Title: SCAMP1 – Secretory carrier-associated membrane protein in Macaca fascicularis

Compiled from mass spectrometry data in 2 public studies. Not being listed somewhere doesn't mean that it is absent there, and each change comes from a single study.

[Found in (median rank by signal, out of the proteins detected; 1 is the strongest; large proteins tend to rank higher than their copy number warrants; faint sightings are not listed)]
* cerebral cortex — no. 880 of 5300 (1 study)
* spinal cord — no. 1400 of 5200 (1 study)

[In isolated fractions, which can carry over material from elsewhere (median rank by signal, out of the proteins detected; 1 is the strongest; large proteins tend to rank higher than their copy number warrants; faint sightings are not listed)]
* cerebral cortex, synaptosomes — no. 1400 of 7900 (1 study)